Thy-1 antigen (THY1) in Gallus gallus

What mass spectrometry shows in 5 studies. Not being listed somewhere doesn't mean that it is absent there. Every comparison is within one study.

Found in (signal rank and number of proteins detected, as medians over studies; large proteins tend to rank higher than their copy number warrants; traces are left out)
- brain [rank 300 of 6300 (1 study)]
- embryonic fibroblasts [rank 340 of 2300 (1 study)]
- bursa of Fabricius (Gallus gallus with Reticuloendotheliosis virus) [rank 2500 of 5600 (1 study)]
- chondrogenic micromass culture [rank 3100 of 5900 (1 study)]

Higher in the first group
- day 15 vs day 1 of chondrogenic culture — chondrogenic micromass cultures from chicken embryonic limb bud chondroprogenitor cells — 8.4× (n=3)
- day 6 vs day 1 of chondrogenic culture — chondrogenic micromass cultures from chicken embryonic limb bud chondroprogenitor cells — 3.6× (n=3)

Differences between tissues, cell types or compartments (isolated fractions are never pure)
- migrasomes (collagen) vs cell body — Gallus gallus embryo cells — 4× higher (n=3)